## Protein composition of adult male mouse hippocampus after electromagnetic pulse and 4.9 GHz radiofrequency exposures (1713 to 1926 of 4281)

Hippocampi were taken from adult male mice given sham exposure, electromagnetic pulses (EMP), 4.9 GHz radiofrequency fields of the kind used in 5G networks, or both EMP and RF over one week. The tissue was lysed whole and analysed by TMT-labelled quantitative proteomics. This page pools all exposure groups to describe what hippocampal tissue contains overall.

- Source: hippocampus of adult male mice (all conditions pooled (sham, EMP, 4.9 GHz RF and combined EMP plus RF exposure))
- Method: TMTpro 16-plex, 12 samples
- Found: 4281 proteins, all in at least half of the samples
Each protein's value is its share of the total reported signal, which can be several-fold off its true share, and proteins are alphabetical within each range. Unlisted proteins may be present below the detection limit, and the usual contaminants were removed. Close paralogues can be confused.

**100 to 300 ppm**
Abhd16a (Phosphatidylserine lipase ABHD16A); Acads (Short-chain specific acyl-CoA dehydrogenase, mitochondrial); Acan (Aggrecan core protein); Actl6b (Actin-like protein 6B); Anxa2 (Annexin A2); Apeh (Acylamino-acid-releasing enzyme); Arhgef6 (Rho guanine nucleotide exchange factor 6); Atcay (Caytaxin); Atg2b (Autophagy-related protein 2 homolog B); Atp13a1 (Endoplasmic reticulum transmembrane helix translocase); Bcr (Breakpoint cluster region protein); Braf (Serine/threonine-protein kinase B-raf); Btbd8 (BTB/POZ domain-containing protein 8); Ccdc88a (Girdin); Cdh11 (Cadherin-11); Chp1 (Calcineurin B homologous protein 1); Cisd2 (CDGSH iron-sulfur domain-containing protein 2).
Clmn (Calmin); Cnpy2 (Protein canopy homolog 2); Cntn2 (Contactin-2); Crip2 (Cysteine-rich protein 2); Cyth3 (Cytohesin-3); Dcps (m7GpppX diphosphatase); Dctn3 (Dynactin subunit 3); Ddost (Dolichyl-diphosphooligosaccharide--protein glycosyltransferase 48 kDa subunit); Dlgap4 (Disks large-associated protein 4); Eif3i (Eukaryotic translation initiation factor 3 subunit I); Eif5b (Eukaryotic translation initiation factor 5B); Elp2 (Elongator complex protein 2); Erc1 (ELKS/Rab6-interacting/CAST family member 1); Exog (Nuclease EXOG, mitochondrial); Fam177a1 (Protein FAM177A1); Fkbp1a (Peptidyl-prolyl cis-trans isomerase FKBP1A); Flna (Filamin-A).
Gabrg2 (Gamma-aminobutyric acid receptor subunit gamma-2); Gja1 (Gap junction alpha-1 protein); Gmfb (Glia maturation factor beta); Hdgfl3 (Hepatoma-derived growth factor-related protein 3); Hint2 (Adenosine 5'-monophosphoramidase HINT2); Ipo9 (Importin-9); Kctd16 (BTB/POZ domain-containing protein KCTD16); Lamc1 (Laminin subunit gamma-1); Lgalsl (Galectin-related protein); Luc7l2 (Putative RNA-binding protein Luc7-like 2); Luzp1 (Leucine zipper protein 1); Map1s (Microtubule-associated protein 1S); Map7 (Ensconsin); Nav1 (Neuron navigator 1); Nedd4 (E3 ubiquitin-protein ligase NEDD4); Pdcd10 (Programmed cell death protein 10); Pld3 (5'-3' exonuclease PLD3).
Pnpt1 (Polyribonucleotide nucleotidyltransferase 1, mitochondrial); Ppm1f (Protein phosphatase 1F); Ppp6c (Serine/threonine-protein phosphatase 6 catalytic subunit); Pvalb (Parvalbumin alpha); Rab33b (Ras-related protein Rab-33B); Rabgef1 (Rab5 GDP/GTP exchange factor); Rasa3 (Ras GTPase-activating protein 3); RO60 (RNA-binding protein Ro60); Rpl18 (Large ribosomal subunit protein eL18); Rpl18a (Large ribosomal subunit protein eL20); Rpl19 (Large ribosomal subunit protein eL19); Rpl23a (Large ribosomal subunit protein uL23); Rps5 (Small ribosomal subunit protein uS7); RTRAF (RNA transcription, translation and transport factor protein); Sacm1l (Phosphatidylinositol-3-phosphatase SAC1); Scamp3 (Secretory carrier-associated membrane protein 3); Sec62 (Translocation protein SEC62).
Sgta (Small glutamine-rich tetratricopeptide repeat-containing protein alpha); Slc30a3 (Probable proton-coupled zinc antiporter SLC30A3); Slc7a11 (Cystine/glutamate transporter); Snta1 (Alpha-1-syntrophin); Snx27 (Sorting nexin-27); Snx4 (Sorting nexin-4); Specc1 (Cytospin-B); Timm13 (Mitochondrial import inner membrane translocase subunit Tim13); Twf1 (Twinfilin-1); Ubxn1 (UBX domain-containing protein 1); Vamp7 (Vesicle-associated membrane protein 7); Wdr5 (WD repeat-containing protein 5).

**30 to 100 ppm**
Abcd3 (ATP-binding cassette sub-family D member 3); Abce1 (ATP-binding cassette sub-family E member 1); Abhd12 (Lysophosphatidylserine lipase ABHD12); Ablim2 (Actin-binding LIM protein 2); Ace (Angiotensin-converting enzyme); Actr1b (Beta-centractin); Agfg1 (Arf-GAP domain and FG repeat-containing protein 1); Akr1e2 (1,5-anhydro-D-fructose reductase); Aldh1a1 (Aldehyde dehydrogenase 1A1); Arcn1 (Coatomer subunit delta); Arfip2 (Arfaptin-2); Arhgap32 (Rho GTPase-activating protein 32); Arrb1 (Beta-arrestin-1); Atp5pf (ATP synthase peripheral stalk subunit F6, mitochondrial); Bag6 (Large proline-rich protein BAG6); Bzw1 (eIF5-mimic protein 2); C2cd2l (Phospholipid transfer protein C2CD2L); Cacna2d2 (Voltage-dependent calcium channel subunit alpha-2/delta-2); Ccdc136 (Coiled-coil domain-containing protein 136); Ccdc6 (Coiled-coil domain-containing protein 6).
Cd47 (Leukocyte surface antigen CD47); Cdh13 (Cadherin-13); Celf4 (CUGBP Elav-like family member 4); Cfap36 (Cilia- and flagella-associated protein 36); Clic4 (Chloride intracellular channel protein 4); Clpp (ATP-dependent Clp protease proteolytic subunit, mitochondrial); Clptm1 (Putative lipid scramblase CLPTM1); Clstn1 (Calsyntenin-1); Clvs1 (Clavesin-1); Clvs2 (Clavesin-2); Coro7 (Coronin-7); Crkl (Crk-like protein); Cyb5b (Cytochrome b5 type B); Czib (CXXC motif containing zinc binding protein); Daam2 (Disheveled-associated activator of morphogenesis 2); Ddx46 (Probable ATP-dependent RNA helicase DDX46); Dhrs1 (Dehydrogenase/reductase SDR family member 1); Dnaja2 (DnaJ homolog subfamily A member 2); Dnaja3 (DnaJ homolog subfamily A member 3, mitochondrial); Dnajb5 (DnaJ homolog subfamily B member 5).
Dock10 (Dedicator of cytokinesis protein 10); Dtna (Dystrobrevin alpha); Echdc1 (Ethylmalonyl-CoA decarboxylase); Ehbp1 (EH domain-binding protein 1); Elmod1 (ELMO domain-containing protein 1); Eml4 (Echinoderm microtubule-associated protein-like 4); Entpd2 (Ectonucleoside triphosphate diphosphohydrolase 2); Ephx2 (Bifunctional epoxide hydrolase 2); Exoc1 (Exocyst complex component 1); Fam98b (Protein FAM98B); Fkbp3 (Peptidyl-prolyl cis-trans isomerase FKBP3); Fkbp5 (Peptidyl-prolyl cis-trans isomerase FKBP5); Fmnl1 (Formin-like protein 1); Fry (Protein furry homolog); Ftl1 (Ferritin light chain 1); Fundc2 (FUN14 domain-containing protein 2); Gart (Trifunctional purine biosynthetic protein adenosine-3); Gng3 (Guanine nucleotide-binding protein G(I)/G(S)/G(O) subunit gamma-3); Golga3 (Golgin subfamily A member 3); Gpx4 (Phospholipid hydroperoxide glutathione peroxidase GPX4).
Grpel1 (GrpE protein homolog 1, mitochondrial); Gstk1 (Glutathione S-transferase kappa 1); Hip1 (Huntingtin-interacting protein 1); Hycc2 (Hyccin 2); Impdh2 (Inosine-5'-monophosphate dehydrogenase 2); Itm2c (Integral membrane protein 2C); Kcnip4 (Kv channel-interacting protein 4); Kcnma1 (Calcium-activated potassium channel subunit alpha-1); Kif3a (Kinesin-like protein KIF3A); Kpna4 (Importin subunit alpha-3); Kpna6 (Importin subunit alpha-7); Lcp1 (Plastin-2); Lin7c (Protein lin-7 homolog C); Mark3 (MAP/microtubule affinity-regulating kinase 3); Mpi (Mannose-6-phosphate isomerase); Mrtfb (Myocardin-related transcription factor B); Mtarc2 (Mitochondrial amidoxime reducing component 2); Mtx1 (Metaxin-1); Naa35 (N-alpha-acetyltransferase 35, NatC auxiliary subunit); Nans (N-acetylneuraminate-9-phosphate synthase).
Ndufaf2 (NADH dehydrogenase [ubiquinone] 1 alpha subcomplex assembly factor 2); Nell2 (Protein kinase C-binding protein NELL2); Neo1 (Neogenin); Nfu1 (NFU1 iron-sulfur cluster scaffold homolog, mitochondrial); Nmt1 (Glycylpeptide N-tetradecanoyltransferase 1); Nudcd3 (NudC domain-containing protein 3); Oplah (5-oxoprolinase); Pde4a (3',5'-cyclic-AMP phosphodiesterase 4A); Pdk1 ([Pyruvate dehydrogenase (acetyl-transferring)] kinase isozyme 1, mitochondrial); Pfdn2 (Prefoldin subunit 2); Pitpnb (Phosphatidylinositol transfer protein beta isoform); Prkar1b (cAMP-dependent protein kinase type I-beta regulatory subunit); Psap (Prosaposin); Ptbp1 (Polypyrimidine tract-binding protein 1); Ptgr3 (Prostaglandin reductase-3); Ptprg (Receptor-type tyrosine-protein phosphatase gamma); Pum1 (Pumilio homolog 1); Rab21 (Ras-related protein Rab-21); Rasgrf1 (Ras-specific guanine nucleotide-releasing factor 1); Rcn1 (Reticulocalbin-1).
Rcn2 (Reticulocalbin-2); Rmdn3 (Regulator of microtubule dynamics protein 3); Rpl35a (Large ribosomal subunit protein eL33); Rps15 (Small ribosomal subunit protein uS19); Rps7 (Small ribosomal subunit protein eS7); Rragb (Ras-related GTP-binding protein B); Sec63 (Translocation protein SEC63 homolog); Sema7a (Semaphorin-7A); Sf3a3 (Splicing factor 3A subunit 3); Sfxn1 (Sideroflexin-1); Sik3 (Serine/threonine-protein kinase SIK3); Slc25a20 (Mitochondrial carnitine/acylcarnitine carrier protein); Slc32a1 (Vesicular inhibitory amino acid transporter); Smap2 (Stromal membrane-associated protein 2); Smc1a (Structural maintenance of chromosomes protein 1A); Srp9 (Signal recognition particle 9 kDa protein); Srrt (Serrate RNA effector molecule homolog); Synrg (Synergin gamma); Tbcd (Tubulin-specific chaperone D); Tcea1 (Transcription elongation factor A protein 1).
Thyn1 (Thymocyte nuclear protein 1); Tiprl (TIP41-like protein); Tnpo3 (Transportin-3); Top1 (DNA topoisomerase 1); Trappc9 (Trafficking protein particle complex subunit 9); Tsc22d1 (TSC22 domain family protein 1); Tubb2b (Tubulin beta-2B chain); U2af2 (Splicing factor U2AF 65 kDa subunit); Uba6 (Ubiquitin-like modifier-activating enzyme 6); Ubxn6 (UBX domain-containing protein 6); Vcam1 (Vascular cell adhesion protein 1); Wbp2 (WW domain-binding protein 2); Wdr13 (WD repeat-containing protein 13); Wdr26 (WD repeat-containing protein 26).